rplS Large ribosomal subunit protein bL19, Streptomyces coelicolor

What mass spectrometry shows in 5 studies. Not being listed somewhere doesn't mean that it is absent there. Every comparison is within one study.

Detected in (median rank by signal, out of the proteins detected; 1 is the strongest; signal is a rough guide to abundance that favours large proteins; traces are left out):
- cultured cells	rank 110 of 1900 (4 studies, 20 to 400)

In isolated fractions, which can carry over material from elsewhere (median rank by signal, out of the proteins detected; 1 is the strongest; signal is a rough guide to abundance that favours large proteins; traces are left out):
- cultured cells, 70S ribosome fraction	rank 21 of 390 (1 study)

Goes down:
- mycelium of Streptomyces coelicolor M1152 from batch fermentations | 65 h vs 33 h after inoculation (after vs before phosphate depletion) | 1.8-fold (n=3)